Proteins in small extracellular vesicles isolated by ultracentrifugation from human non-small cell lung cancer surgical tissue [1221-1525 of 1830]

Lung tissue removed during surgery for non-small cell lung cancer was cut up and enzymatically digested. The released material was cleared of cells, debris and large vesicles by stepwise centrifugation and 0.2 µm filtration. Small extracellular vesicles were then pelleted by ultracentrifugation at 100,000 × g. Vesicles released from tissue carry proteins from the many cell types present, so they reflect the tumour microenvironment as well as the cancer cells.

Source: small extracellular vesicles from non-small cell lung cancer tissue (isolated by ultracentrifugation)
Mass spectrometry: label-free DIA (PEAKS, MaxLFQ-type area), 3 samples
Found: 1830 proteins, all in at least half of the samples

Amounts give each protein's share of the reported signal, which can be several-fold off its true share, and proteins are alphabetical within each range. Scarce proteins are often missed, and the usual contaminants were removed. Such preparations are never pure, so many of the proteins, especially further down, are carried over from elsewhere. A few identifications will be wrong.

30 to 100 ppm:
Uncharacterized protein (A0A2R8YCV2)
Ig-like domain-containing protein (A0A8V8TN80)
Arylacetamide deacetylase (AADAC) [P22760]  known location: endoplasmic reticulum and microsome membrane
ATP-binding cassette sub-family B member 6 (ABCB6) [Q9NP58]  known location: cell membrane and mitochondrion
ATP-binding cassette sub-family C member 4 (ABCC4) [O15439]  known location: basolateral cell membrane and apical cell membrane
Protein ABHD13 (ABHD13) [Q7L211]  known location: membrane
Abl interactor 1 (ABI1) [Q8IZP0]  known location: cytoplasm and nucleus
Abl interactor 2 (ABI2) [E7EW77]
long-chain-fatty-acid--CoA ligase (ACSL3) [A0A7P0T905]
Long-chain-fatty-acid--CoA ligase 5 (ACSL5) [Q9ULC5]  known location: mitochondrion and endoplasmic reticulum
Actinin alpha 1 (ACTN1) [H7C5W8]
ADAM metallopeptidase domain 9 (ADAM9) [F8WC54]
Type-2 angiotensin II receptor (AGTR2) [P50052]  known location: cell membrane
Androgen-induced gene 1 protein (AIG1) [Q9NVV5]  known location: cell membrane
A-kinase anchor protein 12 (AKAP12) [Q02952]  known location: cytoplasm and cell cortex
Aldo-keto reductase family 1 member B (AKR1B1) [E9PEF9]
ALG1 chitobiosyldiphosphodolichol beta-mannosyltransferase (ALG1) [A0A804HKX7]
Dol-P-Man:Man(7)GlcNAc(2)-PP-Dol alpha-1,6-mannosyltransferase (ALG12) [Q9BV10]  known location: endoplasmic reticulum
Alpha-1,3-glucosyltransferase (ALG6) [S4R350]
Ankyrin repeat and sterile alpha motif domain containing 3 (ANKS3) [D3DUE4]
Anthrax toxin receptor 2 (ANTXR2) [P58335]  known location: cell membrane and endoplasmic reticulum
Apolipoprotein A-II (APOA2) [V9GYM3]
Adenine phosphoribosyltransferase (APRT) [H3BQF1]
Rho GDP dissociation inhibitor beta (ARHGDIB) [F5H3P3]
Actin-related protein 2/3 complex subunit 1A (ARPC1A) [Q92747]  known location: cytoplasm and cytoskeleton
Actin related protein 2/3 complex subunit 3 (ARPC3) [C9JZD1]
Arrestin domain containing 1 (ARRDC1) [Q5T370]
Arylsulfatase D (ARSD) [P51689]  known location: lysosome
Endoplasmic reticulum transmembrane helix translocase (ATP13A1) [Q9HD20]  known location: endoplasmic reticulum
ATP synthase F(0) complex subunit k, mitochondrial (ATP5MK) [Q96IX5]  known location: mitochondrion
V-type proton ATPase 116 kDa subunit a 2 (ATP6V0A2) [Q9Y487]  known location: cell membrane and endosome membrane
V-type proton ATPase catalytic subunit A (ATP6V1A) [C9JVW8]
Phospholipid-transporting ATPase (ATP9A) [A0A0A0MR22]
Azurocidin (AZU1) [P20160]  known location: cytoplasmic granule membrane
Beta-1,4-galactosyltransferase 1 (B4GALT1) [P15291]  known location: Golgi and cell membrane
BAG family molecular chaperone regulator 2 (BAG2) [O95816]
BET1 homolog (BET1) [O15155]  known location: endoplasmic reticulum and Golgi
Bcl-2-related ovarian killer protein (BOK) [Q9UMX3]  known location: mitochondrion and endoplasmic reticulum
BPI fold-containing family A member 1 (BPIFA1) [Q9NP55]  known location: secreted
BPI fold-containing family B member 1 (BPIFB1) [Q8TDL5]  known location: secreted
BRI3 binding protein (BRI3BP) [A0A5F9ZHY7]
Calpain-5 (CAPN5) [E7EV01]
Carbonyl reductase [NADPH] 1 (CBR1) [P16152]  known location: cytoplasm
OX-2 membrane glycoprotein (CD200) [A0AAQ5BHP4]
T-cell surface glycoprotein CD3 epsilon chain (CD3E) [E9PSH8]
CD48 antigen (CD48) [P09326]  known location: cell membrane and membrane raft
Lymphocyte function-associated antigen 3 (CD58) [P19256]  known location: cell membrane
HLA class II histocompatibility antigen gamma chain (CD74) [P04233]  known location: cell membrane and endoplasmic reticulum
CD99 antigen (CD99) [P14209]  known location: membrane
Cadherin-11 (CDH11) [P55287]  known location: cell membrane
Ceramide synthase 4 (CERS4) [Q9HA82]  known location: endoplasmic reticulum
Chitinase domain containing 1 (CHID1) [E9PKF1]
Charged multivesicular body protein 3 (CHMP3) [Q9Y3E7]  known location: cytoplasm and cytosol
Creatine kinase B-type (CKB) [A0A0S2Z471]
Claudin domain-containing protein 1 (CLDND1) [D6RFX6]
Chloride intracellular channel 2 (CLIC2) [A6PVS0]
Chloride intracellular channel protein 4 (CLIC4) [Q9Y696]  known location: cytoplasm and cytoskeleton
CLN8 transmembrane ER and ERGIC protein (CLN8) [A0A1B0GUR8]
CLPTM1 regulator of GABA type A receptor forward trafficking (CLPTM1) [K7EQQ1]
Clathrin light chain (CLTA) [C9J8P9]
Clathrin light chain B (CLTB) [P09497]  known location: cytoplasmic vesicle membrane and membrane
Clathrin heavy chain like 1 (CLTCL1) [A0A087WXH4]
Canopy FGF signaling regulator 2 (CNPY2) [F8W1K5]
Collagen alpha-5(VI) chain (COL6A5) [A8TX70]  known location: secreted and extracellular space
Carboxypeptidase B2 (CPB2) [Q96IY4]  known location: secreted
Copine-1 (CPNE1) [Q5JX44]
Cysteine-rich protein 2 (CRIP2) [P52943]
Casein kinase II subunit beta (CSNK2B) [A0A0G2JM12]
CTD nuclear envelope phosphatase 1 (CTDNEP1) [O95476]  known location: endoplasmic reticulum and nucleus
Cathepsin Z (CTSZ) [A0A7P0TAT6]
Transmembrane reductase CYB561D2 (CYB561D2) [O14569]  known location: endoplasmic reticulum and cytoplasmic vesicle membrane
Cytochrome P450 family 1 subfamily B member 1 (CYP1B1) [A0A087WUQ7]
Cytochrome P450 4X1 (CYP4X1) [Q8N118]  known location: endoplasmic reticulum and microsome membrane
Sphingolipid delta(4)-desaturase DES1 (DEGS1) [O15121]  known location: mitochondrion and endoplasmic reticulum
Derlin-3 (DERL3) [Q96Q80]  known location: endoplasmic reticulum
Dehydrogenase/reductase (SDR family) member 1, isoform CRA_b (DHRS1) [H0YNC2]
Divergent protein kinase domain 2A (DIPK2A) [Q8NDZ4]  known location: cytoplasmic vesicle and copi-coated vesicle
Disks large homolog 1 (DLG1) [A0A590UJS9]
DnaJ homolog subfamily B member 12 (DNAJB12) [Q9NXW2]  known location: endoplasmic reticulum and nucleus
DnaJ heat shock protein family (Hsp40) member C10 (DNAJC10) [A0A494C1G5]
Deoxyribonuclease-1-like 1 (DNASE1L1) [P49184]  known location: endoplasmic reticulum
EGF-like repeat and discoidin I-like domain-containing protein 3 (EDIL3) [O43854]  known location: secreted
Endothelin-1 receptor (EDNRA) [P25101]  known location: cell membrane
EGF containing fibulin extracellular matrix protein 2 (EFEMP2) [H0YET5]
Protein EFR3 homolog A (EFR3A) [Q14156]  known location: cell membrane and cytoplasm
Etoposide-induced protein 2.4 homolog (EI24) [O14681]  known location: nucleus and cytoplasm
Eukaryotic translation initiation factor 4A1 (EIF4A1) [J3KTN0]
Endosome-lysosome associated apoptosis and autophagy regulator 1 (ELAPOR1) [E9PB18]
ER membrane protein complex subunit 4 (EMC4) [H0YNK8]
ER membrane protein complex subunit 8 (EMC8) [O43402]  known location: endoplasmic reticulum
Epithelial membrane protein 3 (EMP3) [P54852]  known location: membrane
Endoplasmic reticulum aminopeptidase 1 (ERAP1) [Q9NZ08]  known location: endoplasmic reticulum
Coagulation factor II, thrombin (F2) [C9JV37]
DUF3456 domain-containing protein (F8W031)
FAS-associated factor 2 (FAF2) [Q96CS3]  known location: cytoplasm and lipid droplet
Membrane protein FAM174A (FAM174A) [Q8TBP5]  known location: membrane
Family with sequence similarity 177 member A1 (FAM177A1) [G3V583]
Putative high affinity immunoglobulin gamma Fc receptor IB (FCGR1BP) [Q92637]  known location: cell membrane
Fc gamma receptor IIIa (FCGR3A) [H0Y755]
Ficolin-1 (FCN1) [O00602]  known location: secreted and cell membrane
Filamin-B (FLNB) [O75369]  known location: cytoplasm and cell cortex
glucose-6-phosphate dehydrogenase (NADP(+)) (G6PD) [A0A8Q3WL83]
Polypeptide N-acetylgalactosaminyltransferase 12 (GALNT12) [Q8IXK2]  known location: Golgi
Polypeptide N-acetylgalactosaminyltransferase 5 (GALNT5) [Q7Z7M9]  known location: Golgi
Glycosyltransferase 8 domain-containing protein 1 (GLT8D1) [Q68CQ7]  known location: membrane
Golgi membrane protein 1 (GOLM1) [Q8NBJ4]  known location: Golgi
Golgi SNAP receptor complex member 2 (GOSR2) [A0A1W2PQM3]
Glycosylphosphatidylinositol anchor attachment 1 (GPAA1) [A0A994J6V5]
Glutathione peroxidase (GPX4) [A0A0A0MTT1]
Growth factor receptor-bound protein 2 (GRB2) [P62993]  known location: nucleus and cytoplasm
Progranulin (GRN) [K7EQ05]
Trifunctional enzyme subunit alpha, mitochondrial (HADHA) [H0YFD6]
Protein HEG homolog 1 (HEG1) [A0A994J6K3]
Adenosine 5'-monophosphoramidase HINT3 (HINT3) [Q9NQE9]  known location: cytoplasm and nucleus
HLA class I histocompatibility antigen, alpha chain E (HLA-E) [P13747]  known location: cell membrane and Golgi
HLA class I histocompatibility antigen, alpha chain F (HLA-F) [P30511]  known location: cell membrane and early endosome membrane
3-keto-steroid reductase/17-beta-hydroxysteroid dehydrogenase 7 (HSD17B7) [P56937]  known location: endoplasmic reticulum
Putative heat shock protein HSP 90-alpha A5 (HSP90AA5P) [Q58FG0]  known location: cytoplasm
Voltage-gated hydrogen channel 1 (HVCN1) [Q96D96]  known location: cell membrane and apical cell membrane
Intercellular adhesion molecule 2 (ICAM2) [J3QQR8]
Immunoglobulin kappa variable 1D-39 (IGKV1D-39) [P04432]  known location: secreted and cell membrane
Immunoglobulin kappa variable 2D-26 (IGKV2D-26) [A0A0A0MRZ7]  known location: secreted and cell membrane
Immunoglobulin lambda constant 1 (IGLC1) [P0CG04]  known location: secreted and cell membrane
Immunoglobulin lambda variable 1-47 (IGLV1-47) [P01700]  known location: secreted and cell membrane
Immunoglobulin lambda variable 3-19 (IGLV3-19) [P01714]  known location: secreted and cell membrane
Immunoglobulin lambda variable 8-61 (IGLV8-61) [A0A075B6I0]  known location: secreted and cell membrane
Inositol monophosphatase 2 (IMPA2) [K7EL65]
Inositol polyphosphate-5-phosphatase A (INPP5A) [Q14642]  known location: cell membrane and cell projection
Insulin, isoform 2 (INS-IGF2) [F8WCM5]
IQ motif containing GTPase activating protein 1 (IQGAP1) [A0A087WWP1]
Integrin alpha FG-GAP repeat containing 1 (ITFG1) [F5GXC5]
KN motif and ankyrin repeat domain-containing protein 2 (KANK2) [Q63ZY3]  known location: cytoplasm and mitochondrion
KBTBD11 overlapping transcript 1 (KBTBD11-OT1) [A0A1B0GVR1]
KIAA0319 like (KIAA0319L) [A0A8V8TKL0]
Kininogen-1 (KNG1) [P01042]  known location: secreted and extracellular space
Importin subunit beta-1 (KPNB1) [Q14974]  known location: cytoplasm and nucleus
Laminin subunit alpha-2 (LAMA2) [P24043]  known location: secreted and extracellular space
Ragulator complex protein LAMTOR3 (LAMTOR3) [Q9UHA4]  known location: late endosome membrane
Ragulator complex protein LAMTOR5 (LAMTOR5) [O43504]  known location: lysosome and cytoplasm
LIM and SH3 domain protein 1 (LASP1) [F6S2S5]
Lipopolysaccharide-binding protein (LBP) [P18428]  known location: secreted and cytoplasmic granule membrane
Endoplasmic reticulum junction formation protein lunapark (LNPK) [Q9C0E8]  known location: endoplasmic reticulum
Lysophosphatidylcholine acyltransferase 1 (LPCAT1) [A0A0G2JRI7]
Acyl-CoA:lysophosphatidylglycerol acyltransferase 1 (LPGAT1) [Q92604]  known location: endoplasmic reticulum
alpha-1,2-Mannosidase (MAN1B1) [A0A804HK86]
MARCKS-related protein (MARCKSL1) [P49006]  known location: cytoplasm and cytoskeleton
Acyl-coenzyme A thioesterase MBLAC2 (MBLAC2) [Q68D91]  known location: endoplasmic reticulum and cell membrane
Cell surface glycoprotein MUC18 (MCAM) [P43121]  known location: membrane
Malate dehydrogenase 1 (MDH1) [B8ZZ51]
Midkine (MDK) [P21741]  known location: secreted
Multiple epidermal growth factor-like domains protein 6 (MEGF6) [O75095]  known location: secreted
Mesoderm specific transcript (MEST) [C9JWU9]
Matrix metalloproteinase-19 (MMP19) [Q99542]  known location: secreted and extracellular space
Myelin protein zero like 1 (MPZL1) [Q9UEL6]
ATP synthase F(0) complex subunit a (MT-ATP6) [P00846]  known location: mitochondrion
Mitochondrial carrier 1 (MTCH1) [A0A8Q3WKF6]
Mitochondrial carrier homolog 2 (MTCH2) [Q9Y6C9]  known location: mitochondrion
Myc target protein 1 (MYCT1) [Q8N699]  known location: nucleus
Myosin heavy chain 9 (MYH9) [B1AH99]
Unconventional myosin-Ig (MYO1G) [B0I1T2]  known location: cell membrane and cell projection
N-acetyl-D-glucosamine kinase (NAGK) [H7C1L7]
Beta-soluble NSF attachment protein (NAPB) [Q9H115]  known location: membrane
Protein NDRG2 (NDRG2) [Q9UN36]  known location: cytoplasm and perinuclear region
Cytochrome c oxidase subunit NDUFA4 (NDUFA4) [O00483]  known location: mitochondrion
NADH:ubiquinone oxidoreductase subunit A9 (NDUFA9) [F5H0J3]
NADH dehydrogenase [ubiquinone] 1 beta subcomplex subunit 10 (NDUFB10) [H3BPJ9]
HECT-type E3 ubiquitin transferase (NEDD4L) [A0A6Q8PG81]
Protein Niban 1 (NIBAN1) [Q9BZQ8]  known location: cytoplasm and membrane
Nucleoside diphosphate kinase B (NME2) [P22392]  known location: cytoplasm and cell projection
Putative nucleoside diphosphate kinase (NME2P1) [O60361]
NADPH oxidase 1 (NOX1) [A6NGA6]
Aminopeptidase puromycin sensitive (NPEPPS) [E9PP11]
Puromycin-sensitive aminopeptidase-like protein (NPEPPSL1) [A6NEC2]
GTPase NRas (NRAS) [P01111]  known location: cell membrane and Golgi
Neuropilin (NRP1) [E9PEP6]
NT5C1B-RDH14 readthrough (NT5C1B-RDH14) [C9J2C7]
Occludin (OCLN) [Q16625]  known location: cell membrane and cell junction
Olfactomedin-like protein 1 (OLFML1) [Q6UWY5]  known location: secreted
Protein OS-9 (OS9) [Q13438]  known location: endoplasmic reticulum
P2X purinoceptor 4 (P2RX4) [Q99571]  known location: cell membrane and lysosome
Protein mono-ADP-ribosyltransferase PARP4 (PARP4) [Q9UKK3]  known location: cytoplasm and nucleus
Protein disulfide-isomerase A5 (PDIA5) [Q14554]  known location: endoplasmic reticulum
Peroxisomal membrane protein 11B (PEX11B) [O96011]  known location: peroxisome
Phosphoglycerate mutase 2 (PGAM2) [P15259]
Probable phosphoglycerate mutase 4 (PGAM4) [Q8N0Y7]
Phosphogluconate dehydrogenase (PGD) [K7EMN2]
Phosphoglycerate kinase 2 (PGK2) [P07205]  known location: cytoplasm
Phosphatidylinositol 4-kinase alpha (PI4KA) [P42356]  known location: cytoplasm and cell membrane
Phosphatidylinositol binding clathrin assembly protein (PICALM) [E9PKP6]
GPI-anchor transamidase (PIGK) [A6NEM5]
GPI-anchor transamidase component PIGS (PIGS) [Q96S52]  known location: endoplasmic reticulum
Phosphatidylinositol 5-phosphate 4-kinase type-2 alpha (PIP4K2A) [P48426]  known location: cell membrane and nucleus
Pleckstrin (PLEK) [P08567]
Protein O-linked mannose N-acetylglucosaminyltransferase 1 (beta 1,2-) (POMGNT1) [A0A8I5KQE4]
Serine/threonine-protein phosphatase PP1-alpha catalytic subunit (PPP1CA) [P62136]  known location: cytoplasm and nucleus
protein-serine/threonine phosphatase (PPP1CB) [A0A8V8TR83]
Serine/threonine-protein phosphatase 2A catalytic subunit alpha isoform (PPP2CA) [P67775]  known location: cytoplasm and nucleus
Serine/threonine-protein phosphatase 2A 65 kDa regulatory subunit A beta isoform (PPP2R1B) [P30154]
cAMP-dependent protein kinase type II-alpha regulatory subunit (PRKAR2A) [H7C330]
Protein kinase C delta (PRKCD) [C9K0E3]
Serine protease 23 (PRSS23) [O95084]  known location: secreted
Myeloblastin (PRTN3) [P24158]  known location: cytoplasmic granule and secreted
Proteasome 20S subunit beta 10 (PSMB10) [J3QQN1]
Proteasome subunit beta type-5 (PSMB5) [P28074]  known location: cytoplasm and nucleus
Proteasome subunit beta type-7 (PSMB7) [Q99436]  known location: cytoplasm and nucleus
26S proteasome non-ATPase regulatory subunit 3 (PSMD3) [O43242]
26S proteasome non-ATPase regulatory subunit 8 (PSMD8) [A0A8V8TPK1]
Proteasome activator complex subunit 2 (PSME2) [H0YM70]
Receptor-type tyrosine-protein phosphatase alpha (PTPRA) [P18433]  known location: cell membrane and cell junction
Receptor-type tyrosine-protein phosphatase eta (PTPRJ) [A0A8V8TP51]
Peroxidasin homolog (PXDN) [Q92626]  known location: secreted and extracellular space
Peroxisomal membrane protein 4 (PXMP4) [Q9Y6I8]  known location: peroxisome
RAB18, member RAS oncogene family (RAB18) [Q5W0J0]
Ras-related protein Rab-27B (RAB27B) [O00194]  known location: membrane and late endosome
RAB34, member RAS oncogene family (RAB34) [K7EIF2]
Ras-related protein Rab-3D (RAB3D) [O95716]  known location: cell membrane
PRA1 family protein (RABAC1) [M0QXH1]
Ras-related protein Ral-B (RALB) [P11234]  known location: cell membrane and midbody
RAN, member RAS oncogene family (RAN) [A0A087X0W0]
Ras-related protein Rap-2a (RAP2A) [P10114]  known location: midbody and cell projection
Retinol dehydrogenase 14 (RDH14) [Q9HBH5]
Receptor expression-enhancing protein 3 (REEP3) [Q6NUK4]  known location: endoplasmic reticulum
All-trans-retinol 13,14-reductase (RETSAT) [Q6NUM9]  known location: endoplasmic reticulum
Protein RFT1 homolog (RFT1) [B5MDE0]
Large ribosomal subunit protein uL14 (RPL23) [A0ABB0MV43]
Large ribosomal subunit protein eL24 (RPL24) [P83731]  known location: cytoplasm
Ribosomal protein L26 (RPL26) [J3QRC4]
60S ribosomal protein L3 (RPL3) [F8WCR1]
Ribosomal protein L36a (RPL36A) [H0Y5B4]
Ribosomal protein uL3-like (RPL3L) [Q92901]
Large ribosomal subunit protein P2 (RPLP2) [P05387]
Small ribosomal subunit protein uS10 (RPS20) [E5RJX2]
Small ribosomal subunit protein uS12 (RPS23) [P62266]  known location: cytoplasm and cytosol
40S ribosomal protein SA (RPSA) [F8WD59]
Protein-associating with the carboxyl-terminal domain of ezrin (SCYL3) [Q8IZE3]  known location: cytoplasm and Golgi
Selectin P ligand (SELPLG) [A0A0C4DFY0]
Septin-14 (SEPTIN14) [Q6ZU15]  known location: cytoplasm and cytoskeleton
Serine incorporator 1 (SERINC1) [Q9NRX5]  known location: endoplasmic reticulum
Serine incorporator 3 (SERINC3) [Q5H936]
Alpha-1-antitrypsin (SERPINA1) [P01009]  known location: secreted and endoplasmic reticulum
Serpin family B member 6 (SERPINB6) [A0A2R8Y6A7]
Heparin cofactor 2 (SERPIND1) [P05546]
Splicing factor 3b subunit 3 (SF3B3) [J3QRB2]
Solute carrier family 12 member 7 (SLC12A7) [A0A0G2JQE3]
Sialin (SLC17A5) [Q9NRA2]  known location: basolateral cell membrane and cytoplasmic vesicle
ADP/ATP translocase 1 (SLC25A4) [P12235]  known location: mitochondrion and membrane
Long-chain fatty acid transport protein 3 (SLC27A3) [Q5K4L6]  known location: mitochondrion
Proton-coupled zinc antiporter SLC30A1 (SLC30A1) [Q9Y6M5]  known location: cell membrane and basolateral cell membrane
Solute carrier family 35 member F6 (SLC35F6) [Q8N357]  known location: mitochondrion and lysosome
Sodium-coupled neutral amino acid transporter 7 (SLC38A7) [Q9NVC3]  known location: lysosome and cell projection
Large neutral amino acids transporter small subunit 4 (SLC43A2) [Q8N370]  known location: cell membrane and basolateral cell membrane
Anion exchange protein 2 (SLC4A2) [P04920]  known location: apical cell membrane and basolateral cell membrane
Large neutral amino acids transporter small subunit 1 (SLC7A5) [Q01650]  known location: apical cell membrane and cell membrane
Small nuclear ribonucleoprotein Sm D3 (SNRPD3) [P62318]  known location: cytoplasm and cytosol
Small nuclear ribonucleoprotein G (SNRPG) [C9JVQ0]
Sterol O-acyltransferase 1 (SOAT1) [P35610]  known location: endoplasmic reticulum
Extracellular superoxide dismutase [Cu-Zn] (SOD3) [P08294]  known location: secreted and extracellular space
Secreted phosphoprotein 24 (SPP2) [Q13103]  known location: secreted
SPRY domain-containing protein 7 (SPRYD7) [Q5W111]
Serine palmitoyltransferase 2 (SPTLC2) [O15270]  known location: endoplasmic reticulum
Putative protein FAM10A5 (ST13P5) [Q8NFI4]  known location: cytoplasm
Stabilin-1 (STAB1) [Q9NY15]  known location: membrane
Metalloreductase STEAP3 (STEAP3) [Q658P3]  known location: endosome membrane
Syntaxin-16 (STX16) [O14662]  known location: Golgi and cytoplasm
Syntaxin binding protein 1 (STXBP1) [A0A1B0GW76]
Sulfatase modifying factor 2 (SUMF2) [E9PBT8]
Prohibitin (TFCP2) [A0A8I5KWR0]
Thrombomodulin (THBD) [P07204]  known location: membrane
Transmembrane 7 superfamily member 3 (TM7SF3) [H0YFW7]
Transmembrane BAX inhibitor motif containing 6 (TMBIM6) [F8W086]
Transmembrane protein 115 (TMEM115) [Q12893]  known location: Golgi
Transmembrane protein 120A (TMEM120A) [A0A087WZA9]
Endosomal/lysosomal proton channel TMEM175 (TMEM175) [D6RBE5]
Transmembrane protein 192 (TMEM192) [Q8IY95]  known location: lysosome and late endosome
Transmembrane protein 230 (TMEM230) [Q96A57]  known location: membrane and Golgi
Transmembrane protein 35B (TMEM35B) [Q8NCS4]  known location: membrane
Transmembrane protein 50B (TMEM50B) [P56557]  known location: endoplasmic reticulum and Golgi
DGAT1/2-independent enzyme synthesizing storage lipids (TMEM68) [Q96MH6]  known location: endoplasmic reticulum
Toll interacting protein (TOLLIP) [F2Z2Y8]
DNA topoisomerase I (TOP1) [A0A7P0T852]
Torsin-1A (TOR1A) [O14656]  known location: endoplasmic reticulum and nucleus
Torsin-1B (TOR1B) [O14657]  known location: endoplasmic reticulum and nucleus
Trophoblast glycoprotein (TPBG) [Q13641]  known location: cell membrane
Two pore channel protein 1 (TPCN1) [Q9ULQ1]  known location: lysosome and endosome membrane
Tropomyosin 4 (TPM4) [A0A590UJB9]
T cell receptor beta chain MC.7.G5 (TRB) [P0DTU4]  known location: cell membrane
T cell receptor beta constant 1 (TRBC1) [P01850]  known location: cell membrane
Tripartite motif containing 28 (TRIM28) [M0R2I3]
Tetraspanin-6 (TSPAN6) [A0A087WYV6]
Tubulin beta-2B chain (TUBB2B) [Q9BVA1]  known location: cytoplasm and cytoskeleton
Uncharacterized protein (U3KQU4)
E1 ubiquitin-activating enzyme (UBA1) [Q5JRR6]
Ubiquitin-conjugating enzyme E2 D2 (UBE2D2) [P62837]
Ubiquitin-conjugating enzyme E2 D3 (UBE2D3) [P61077]  known location: cell membrane and endosome membrane
Protein unc-93 homolog B1 (UNC93B1) [Q9H1C4]  known location: endoplasmic reticulum and endosome
Vesicle-associated membrane protein 3 (VAMP3) [Q15836]  known location: early endosome membrane and recycling endosome membrane
Pantetheine hydrolase VNN2 (VNN2) [O95498]  known location: cell membrane
Vacuolar protein sorting-associated protein 28 homolog (VPS28) [E9PQR7]
V-type immunoglobulin domain-containing suppressor of T-cell activation (VSIR) [Q9H7M9]  known location: cell membrane
Actin-binding protein WASF2 (WASF2) [Q9Y6W5]  known location: cytoplasm and cytoskeleton
Protein Wnt-2 (WNT2) [P09544]  known location: secreted and extracellular space
Tyrosine-protein kinase Yes (YES1) [P07947]  known location: cell membrane and cytoplasm
Ubiquitin thioesterase OTU1 (YOD1) [Q5VVQ6]  known location: cytoplasm
Palmitoyltransferase ZDHHC20 (ZDHHC20) [Q5W0Z9]  known location: Golgi and cell membrane
Zyxin (ZYX) [C9JJK5]